Title: Protein Wiz (WIZ) in Homo sapiens [O95785] (entries 1 to 294 of 589)

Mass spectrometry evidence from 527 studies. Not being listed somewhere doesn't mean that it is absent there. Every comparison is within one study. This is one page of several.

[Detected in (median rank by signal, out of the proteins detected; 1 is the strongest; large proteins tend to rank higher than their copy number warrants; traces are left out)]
soleus muscle	rank 420 of 5800 (1 study)
epidermis of skin equivalent	rank 390 of 3700 (1 study)
D283 Med cells	rank 790 of 9600 (1 study)
skin-derived mast cells	rank 640 of 4100 (1 study)
glioblastoma tumor	rank 620 of 3100 (1 study)
LNCaP AI cells	rank 1100 of 6700 (1 study)
MAST109 cells	rank 1400 of 8700 (1 study)
1321N1 cells	rank 1500 of 11000 (1 study)
Mast97 cells	rank 1400 of 8700 (1 study)
renal proximal tubular epithelial cells	rank 1400 of 7500 (1 study)
renal proximal tubular epithelial cells (Homo sapiens with BK polyomavirus)	rank 1400 of 7500 (1 study)
osteosarcoma cells	rank 1400 of 7100 (1 study)
KCNR cells	rank 1600 of 8700 (1 study)
urothelial cells	rank 1500 of 7500 (1 study)
T-REx-293 cells	rank 1500 of 7100 (2 studies, 1100 to 1800)
giant cell tumor of bone cells	rank 1500 of 7000 (1 study)
OPM-2 cells	rank 1700 of 8100 (1 study)
urothelial cells (Homo sapiens with BK polyomavirus)	rank 1600 of 7500 (1 study)
KYSE-270 cells	rank 1700 of 8300 (1 study)
neural stem cells	rank 1700 of 8400 (2 studies, 1700 to 1800)
LP-1 cells	rank 1800 of 8100 (1 study)
KBM-7 cells	rank 1700 of 7500 (1 study)
bone marrow mesenchymal stem cells	rank 1700 of 7100 (1 study)
JJN-3 cells	rank 1900 of 8400 (1 study)
SK-N-BE(2) cells	rank 1700 of 6600 (2 studies, 1300 to 2100)
TIG-3 cells	rank 1700 of 6700 (1 study)
MD55A3 cells	rank 1900 of 7700 (1 study)
CD34+ hematopoietic stem/progenitor cells	rank 1800 of 7000 (1 study)
Flp-In T-REx 293 cells	rank 2000 of 8300 (1 study)
SK-N-BE(2) cells (Homo sapiens with Human alphaherpesvirus 3)	rank 1600 of 5600 (1 study)
osteoblasts	rank 1900 of 7100 (1 study)
LGG275 astrocytoma cells	rank 1600 of 5300 (1 study)
293T cells	rank 1900 of 7600 (1 study)
embryoid bodies	rank 1900 of 7200 (1 study)
NCI-H929 cells	rank 2100 of 8500 (1 study)
iPSC-derived neuronal cells	rank 2000 of 7600 (1 study)
293T cells (Homo sapiens with Severe acute respiratory syndrome coronavirus 2)	rank 2000 of 7600 (1 study)
MEL202 R625G-DEG cells	rank 2000 of 7900 (1 study)
dermal lymphatic endothelial cells	rank 1600 of 4600 (1 study)
RH36 cells	rank 1500 of 4300 (1 study)
RC-K8 cells	rank 2100 of 7800 (1 study)
iPSC-derived neural cells	rank 2100 of 8300 (1 study)
bone marrow plasma cells	rank 1800 of 5900 (1 study)
embryonic stem cells	rank 2000 of 7200 (5 studies, 1100 to 3700)
cancer cell lines	rank 2000 of 6900 (2 studies, 1800 to 2200)
neuroblastoma cells	rank 1300 of 2700 (2 studies, 990 to 1500)
HFFF-TERT fibroblasts	rank 2000 of 6900 (2 studies, 1800 to 2200)
Huh7 cells (Homo sapiens with Severe acute respiratory syndrome coronavirus 2)	rank 2100 of 7600 (1 study)
Huh7 cells (Homo sapiens with MERS coronavirus)	rank 2000 of 6900 (1 study)
Hep3B2.1-7 cells	rank 2000 of 6600 (1 study)
OCI-Ly1 cells	rank 2200 of 7900 (1 study)
T-ALL cells	rank 2100 of 7500 (1 study)
mesenchymal stem cells	rank 2100 of 6900 (2 studies, 1600 to 2500)
RD cells	rank 2200 of 7700 (2 studies, 1300 to 3100)
HFFF-TERT fibroblasts (Homo sapiens with Vaccinia virus)	rank 2100 of 6900 (2 studies, 1900 to 2300)
glioblastoma cells	rank 2100 of 7200 (1 study)
breast cell lines	rank 1200 of 2300 (1 study)
KG-1a cells	rank 2000 of 6000 (1 study)
EBC-1 cells	rank 2100 of 7100 (1 study)
LS180 cells	rank 2700 of 11000 (1 study)
BT-20 cells	rank 2400 of 8100 (1 study)
RS4;11 cells	rank 2000 of 5800 (1 study)
lentoid bodies	rank 2500 of 8700 (1 study)
VCaP cells	rank 2100 of 6300 (2 studies, 1500 to 2800)
Ishikawa cells	rank 2200 of 6800 (1 study)
SUM159PT cells	rank 2200 of 6400 (3 studies, 2000 to 2800)
SEM cells	rank 2500 of 8100 (1 study)
UT-7 cells	rank 2100 of 5900 (1 study)
iPSC-derived neurons	rank 2500 of 8100 (3 studies, 1300 to 5800)
cervical squamous cell carcinoma cells	rank 2300 of 6300 (1 study)
NCI-H660 cells	rank 2800 of 9500 (1 study)
SH-SY5Y cells	rank 2500 of 7500 (12 studies, middle half 2300 to 3700)
NALM-6 cells	rank 2600 of 8100 (1 study)
THP-1 macrophages (Homo sapiens with Vaccinia virus)	rank 2400 of 7200 (1 study)
SK-MEL-147 cells	rank 2600 of 8000 (1 study)
mammary xenograft tumor (Homo sapiens with Mus musculus)	rank 2600 of 8100 (1 study)
OMM2.3 cells	rank 1700 of 3300 (1 study)
EOL-1 cells	rank 2200 of 5900 (1 study)
LM2 cells	rank 2500 of 7400 (1 study)
neural progenitor cells	rank 2500 of 7300 (3 studies, 1500 to 2900)
cerebral organoids	rank 2400 of 6800 (5 studies, 1700 to 3900)
Huh7 cells (Homo sapiens with SARS coronavirus)	rank 2400 of 6500 (1 study)
TT cells	rank 2700 of 8100 (1 study)
SNU-423 cells	rank 2400 of 6600 (1 study)
stem cell-derived cerebral organoids	rank 2200 of 5600 (1 study)
QBI-293 cells	rank 2500 of 7000 (1 study)
MCF-7 cells	rank 2400 of 6500 (18 studies, middle half 2100 to 3000)
Merkel cell carcinoma xenograft tumor (Homo sapiens with Mus musculus)	rank 3100 of 11000 (1 study)
THP-1 cells	rank 2300 of 6000 (10 studies, middle half 2000 to 2800)
K029A cells	rank 2500 of 6600 (1 study)
iPSC-derived cardiac cells	rank 2500 of 6800 (1 study)
SK-MEL-28 cells	rank 3200 of 11000 (1 study)
fibroblasts (Homo sapiens with Human betaherpesvirus 5)	rank 2600 of 6900 (1 study)
HaCaT cells	rank 2800 of 8400 (3 studies, 2500 to 3200)
THP-1 macrophages	rank 2300 of 5500 (3 studies, 530 to 3600)
BT-474 cells	rank 2400 of 5800 (4 studies, 1700 to 2900)
HEK293T cells	rank 2500 of 6300 (27 studies, middle half 2100 to 3600)
LS174T cells	rank 2400 of 6000 (1 study)
NB1 cells	rank 2900 of 8300 (2 studies, 2800 to 2900)
Flp-In 293 cells	rank 2800 of 7700 (1 study)
MOLT-4 cells	rank 2400 of 5600 (2 studies, 2000 to 2700)
BeWo b30 cells	rank 2000 of 4000 (1 study)
HEK293 cells	rank 2700 of 7000 (33 studies, middle half 2300 to 3400)
GAMG cells	rank 2700 of 7400 (1 study)
OCI-AML3 cells	rank 2500 of 6000 (1 study)
OCI-AML5 cells	rank 2500 of 5900 (1 study)
A-498 cells	rank 2800 of 7400 (1 study)
HEK293T cells (Homo sapiens with Severe acute respiratory syndrome coronavirus 2)	rank 2300 of 5200 (1 study)
RKO cells	rank 2600 of 6500 (6 studies, 1500 to 3500)
luminal progenitor cells	rank 2500 of 5800 (1 study)
BT-549 cells	rank 2700 of 7000 (3 studies, 2400 to 3000)
NCI-H1975 cells	rank 2900 of 7900 (1 study)
cortical organoids	rank 2600 of 6100 (1 study)
NCI-H1568 cells	rank 2800 of 7200 (1 study)
SU.86.86 cells	rank 2900 of 7900 (1 study)
MIA PaCa-2 cells	rank 2600 of 6100 (7 studies, 2200 to 3100)
skin tumor	rank 2700 of 6500 (1 study)
SKM-1 cells	rank 2600 of 6000 (1 study)
OV231 cells	rank 2800 of 7200 (1 study)
HFFF-TERT fibroblasts (Homo sapiens with Human betaherpesvirus 5)	rank 2800 of 7000 (2 studies, 2500 to 3100)
HAP1 cells	rank 2900 of 7100 (9 studies, middle half 2100 to 3300)
Kasumi-1 cells	rank 2600 of 5900 (1 study)
mobilized peripheral blood CD34+ cells	rank 3100 of 8300 (1 study)
lung tumor	rank 2800 of 6800 (2 studies, 1400 to 4300)
SKOV3-IP1 cells	rank 2700 of 6300 (1 study)
induced pluripotent stem cells	rank 3000 of 7800 (13 studies, middle half 2500 to 3700)
kidney organoids	rank 2000 of 3500 (1 study)
HL-60 cells	rank 2600 of 5700 (3 studies, 2400 to 3300)
iPSC-derived cardiomyocytes	rank 3200 of 8600 (2 studies, 2500 to 3900)
PEO1 cells	rank 2700 of 6300 (1 study)
KG-1 cells	rank 2700 of 6000 (1 study)
SiHa cells (Homo sapiens with Human papillomavirus type 16)	rank 2200 of 3900 (1 study)
ML-2 cells	rank 2600 of 5800 (1 study)
EA.hy926 cells	rank 3100 of 7900 (2 studies, 2500 to 3700)
HEL cells	rank 2600 of 5500 (1 study)
K562 cells	rank 2900 of 7000 (15 studies, middle half 2600 to 3300)
PLB-985 cells	rank 2700 of 5900 (1 study)
SCC13 cells	rank 2300 of 4400 (1 study)
PL-21 cells	rank 2700 of 5700 (1 study)
induced neurons	rank 3100 of 7600 (3 studies, 1500 to 4300)
SF188 cells	rank 1900 of 2800 (1 study)
Mono-Mac-6 cells	rank 2700 of 6000 (1 study)
VL-17A cells	rank 2800 of 6100 (1 study)
pluripotent stem cell-derived neurons	rank 2300 of 4100 (1 study)
cultured cancer cells	rank 3200 of 8300 (1 study)
MDA-MB-468 cells	rank 2900 of 6700 (3 studies, 2500 to 2900)
glioma stem cells	rank 3300 of 8500 (2 studies)
cancer-associated fibroblasts	rank 2900 of 6400 (1 study)
A549-hACE2 cells (Homo sapiens with Severe acute respiratory syndrome coronavirus 2)	rank 3000 of 6700 (1 study)
OCI-AML2 cells	rank 2800 of 6100 (1 study)
A549-hACE2 cells	rank 3000 of 6700 (1 study)
peripheral blood leukocytes	rank 2300 of 4100 (1 study)
SET-2 cells	rank 2800 of 5900 (1 study)
NB4 cells	rank 2800 of 6000 (1 study)
pancreas	rank 2900 of 6200 (1 study)
Huh7 cells	rank 3200 of 7500 (8 studies, middle half 2200 to 3800)
SK-OV-3 cells	rank 2400 of 4400 (2 studies, 1900 to 3000)
A375 cells	rank 3000 of 6500 (8 studies, middle half 2600 to 3300)
ARPE-19 cells	rank 3400 of 8300 (1 study)
SK-BR-3 cells	rank 2800 of 5700 (2 studies, 2500 to 3100)
BE(2)-C cells	rank 3200 of 7400 (1 study)
Calu-3 cells	rank 3200 of 7400 (1 study)
ME-1 cells	rank 2800 of 5800 (1 study)
HPAC cells	rank 2900 of 6100 (1 study)
LS1034 cells	rank 3300 of 7900 (1 study)
MOLM-13 cells	rank 2900 of 5800 (3 studies, 2400 to 3800)
Ewing sarcoma xenograft tumors (Homo sapiens with Mus musculus)	rank 2800 of 5600 (1 study)
HFFF2 cells (Homo sapiens with Human betaherpesvirus 5)	rank 3100 of 6800 (1 study)
gastric cancer cell lines	rank 3300 of 7500 (1 study)
Caco-2 cells (Homo sapiens with Severe acute respiratory syndrome coronavirus 2)	rank 3000 of 6100 (2 studies, 2700 to 3200)
BLM cells	rank 3300 of 7700 (1 study)
MM6 cells	rank 2900 of 5900 (1 study)
CD4+ T cells	rank 3400 of 7700 (2 studies, 2300 to 4400)
DAOY cells	rank 3200 of 7000 (1 study)
MM.1S cells	rank 3000 of 6400 (6 studies, 2100 to 4200)
HT-1080 cells	rank 3500 of 8500 (2 studies, 3000 to 4100)
PNT1A cells	rank 2800 of 5300 (1 study)
TEX cells	rank 3200 of 6800 (1 study)
brain organoids (Homo sapiens with Oropouche virus)	rank 2800 of 5200 (1 study)
MFM223 and MDA-MB-231 cells	rank 3200 of 6900 (1 study)
HEL92.1.7 cells	rank 3000 of 5800 (1 study)
H460 cells	rank 3100 of 6500 (1 study)
U937 cells	rank 3000 of 6100 (4 studies, 2700 to 4000)
RPMI-8226 cells	rank 3000 of 6200 (2 studies, 2800 to 3300)
foreskin fibroblasts	rank 3300 of 7200 (1 study)
Capan-2 cells	rank 2700 of 4900 (1 study)
head and neck squamous cell carcinoma tumor	rank 3700 of 9200 (1 study)
OVCAR-3 cells	rank 3600 of 8700 (2 studies)
HEK293 Flp-In cells	rank 3600 of 8400 (1 study)
Caco-2 cells	rank 3300 of 7100 (2 studies, 3200 to 3400)
LX-2 cells	rank 3400 of 7300 (2 studies, 3100 to 3700)
Calu-3 cells (Homo sapiens with Severe acute respiratory syndrome coronavirus 2)	rank 3400 of 7400 (1 study)
medulloblastoma tumor	rank 3600 of 8300 (1 study)
MDA-MB-231-LM2 cells	rank 3000 of 5600 (1 study)
HaCaT cells (Homo sapiens with Human alphaherpesvirus 1)	rank 3000 of 5800 (1 study)
U-87 MG cells	rank 3500 of 7900 (2 studies, 3000 to 4100)
tumor	rank 3100 of 6200 (1 study)
MDA-MB-231 cells	rank 3200 of 6300 (16 studies, middle half 2500 to 3600)
PC-3 cells	rank 3300 of 7000 (6 studies, 2400 to 4300)
T47D cells	rank 3000 of 5700 (4 studies, 2900 to 3800)
SIG-M5 cells	rank 3100 of 5800 (1 study)
iPSC-derived myoblasts	rank 3100 of 5700 (1 study)
HCT116 cells	rank 3300 of 6700 (11 studies, middle half 3300 to 3800)
COR-L24 cells	rank 3700 of 8500 (1 study)
medulloblastoma	rank 3600 of 7700 (2 studies)
IMR-90 cells	rank 3500 of 7500 (1 study)
ovarian tumor	rank 3700 of 8100 (2 studies, 3000 to 4400)
MCF7 and T47D cells	rank 3500 of 7400 (1 study)
THP-1 cells (Homo sapiens with Semliki Forest virus)	rank 2900 of 4900 (1 study)
leukemic stem/progenitor cells	rank 3600 of 7800 (1 study)
T24 cells	rank 3600 of 7700 (2 studies, 3200 to 4000)
umbilical vein endothelial cells	rank 3200 of 6200 (2 studies, 3200 to 3300)
MV4-11 cells	rank 3500 of 7000 (4 studies, 2400 to 4100)
skin fibroblasts	rank 2600 of 4100 (3 studies, 2400 to 3900)
double-positive cells	rank 3100 of 5800 (1 study)
DLD-1 cells	rank 3900 of 8900 (3 studies, 1700 to 4700)
HFFF-TERT fibroblasts (Homo sapiens with human cytomegalovirus)	rank 3200 of 5800 (1 study)
SD-1 cells	rank 3100 of 5700 (1 study)
SW480 cells	rank 3500 of 6900 (7 studies, 2900 to 4900)
iPSC-derived astrocytes (Homo sapiens with JC polyomavirus)	rank 3600 of 7600 (1 study)
prostate cancer cells	rank 3800 of 8400 (2 studies, 3200 to 4500)
HUVEC-CS cells	rank 3200 of 5900 (1 study)
AML cells	rank 3200 of 5700 (3 studies, 1900 to 3300)
NT2-D1 cells	rank 3000 of 5000 (1 study)
Ramos cells	rank 3400 of 6700 (2 studies, 2900 to 4000)
N/TERT-1 keratinocytes	rank 3500 of 6900 (1 study)
A431 cells	rank 3800 of 8000 (2 studies, 3200 to 4400)
SaOS-2 cells	rank 3500 of 7000 (1 study)
bladder cancer cell lines	rank 3000 of 4900 (1 study)
Panc 10.05 cells	rank 3200 of 5500 (1 study)
neurons	rank 3200 of 5800 (1 study)
HepG2 cells	rank 3700 of 7700 (11 studies, middle half 3200 to 4500)
breast	rank 3300 of 5900 (1 study)
A549 cells (Homo sapiens with Influenza A virus)	rank 4000 of 8800 (2 studies, 2500 to 5500)
SW1463 cells	rank 4000 of 8600 (1 study)
Ewing sarcoma cells	rank 3700 of 7300 (1 study)
acute myeloid leukemia cells	rank 2800 of 4300 (1 study)
HLE-B3 cells	rank 2900 of 4600 (1 study)
pluripotent stem cells	rank 3200 of 5600 (1 study)
U2OS cells	rank 3800 of 7800 (6 studies, 2500 to 4900)
choroid plexus organoids	rank 3400 of 6300 (1 study)
cultured breast cell line	rank 3600 of 6900 (1 study)
prostate cancer organoids	rank 3700 of 7100 (1 study)
LNCaP cells	rank 3400 of 6100 (6 studies, 680 to 4500)
endothelial colony forming cells	rank 4000 of 8300 (1 study)
iPSC-derived cardioids	rank 3000 of 4600 (1 study)
AMO-1 cells	rank 3200 of 5300 (1 study)
breast tumor	rank 3000 of 4700 (2 studies, 2900 to 3200)
peripheral blood leukemia cells	rank 3300 of 5600 (2 studies, 3300 to 3400)
HUVEC	rank 3800 of 7500 (4 studies, 3100 to 5000)
A549-ACE2 cells (Homo sapiens with Severe acute respiratory syndrome coronavirus 2)	rank 3200 of 5200 (3 studies, 3200 to 4000)
KM12 cells	rank 3700 of 6700 (1 study)
ovarian clear cell carcinoma cells	rank 3500 of 6100 (1 study)
fibroblasts (Homo sapiens with human cytomegalovirus)	rank 3600 of 6600 (1 study)
hESC-derived organoids	rank 3800 of 7200 (1 study)
low-grade serous ovarian carcinoma cell lines	rank 3300 of 5500 (1 study)
fibroblasts	rank 3800 of 7300 (3 studies, 3200 to 4000)
H4 cells	rank 3200 of 5100 (1 study)
telencephalic organoids	rank 3500 of 5900 (1 study)
induced hepatocytes	rank 3500 of 5900 (1 study)
JeKo-1 cells	rank 3400 of 5500 (1 study)
U251 cells	rank 3700 of 6600 (2 studies)
H441 cells	rank 4000 of 7700 (2 studies, 3500 to 4500)
melanoma	rank 3900 of 7400 (2 studies, 3800 to 4000)
colorectal cancer organoids	rank 3600 of 6200 (1 study)
iPSC-derived retinal pigment epithelium	rank 4000 of 7600 (1 study)
RCC4 cells	rank 3600 of 6300 (1 study)
SK-MEL-2 cells	rank 3700 of 6600 (1 study)
HT-29 cells	rank 4200 of 8300 (4 studies, 3300 to 4700)
A549-ACE2 cells (Homo sapiens with Severe acute respiratory syndrome-related coronavirus)	rank 3200 of 4800 (1 study)
MCF10A cells	rank 3900 of 7200 (5 studies, 3100 to 4400)
A549 cells (Homo sapiens with Severe acute respiratory syndrome coronavirus 2)	rank 3600 of 6000 (2 studies, 2700 to 4500)
fibroblasts (Homo sapiens with Murine respirovirus)	rank 4000 of 7300 (1 study)
A549 cells	rank 4000 of 7300 (9 studies, middle half 3600 to 4300)
22Rv1 cells	rank 3300 of 5100 (5 studies, 1800 to 4300)
SW620 cells	rank 3800 of 6800 (3 studies, 3800 to 4400)
NCI-H2030 cells	rank 4100 of 7900 (1 study)
HFF-1 cells	rank 4000 of 7200 (2 studies, 3500 to 4400)
HFFF2 cells	rank 3800 of 6700 (1 study)
OECM-1 cells	rank 3800 of 6700 (1 study)
U1 cells (Homo sapiens with Human immunodeficiency virus 1)	rank 3800 of 6400 (1 study)
H9 embryonic stem cells	rank 3200 of 4600 (1 study)
Burkitt lymphoma tumor	rank 3300 of 4900 (1 study)
KMS-34 cells	rank 3200 of 4700 (1 study)
pancreatic neuroendocrine neoplasm	rank 3900 of 7000 (1 study)
Hs 578T cells	rank 3500 of 5500 (1 study)
metastatic pancreatic ductal adenocarcinoma tumor	rank 4000 of 7000 (1 study)
dermal microvascular endothelial cells	rank 3900 of 6700 (2 studies, 3600 to 4200)
colon cancer cells	rank 3700 of 6100 (1 study)
SNU-C5 cells (Homo sapiens with Escherichia coli)	rank 4600 of 9100 (1 study)
stem cell-derived islets	rank 3300 of 4700 (1 study)
Jurkat cells	rank 4200 of 7600 (6 studies, 3100 to 5300)
A375R cells	rank 3600 of 5600 (1 study)
kidney tubular epithelial cells	rank 4600 of 9200 (1 study)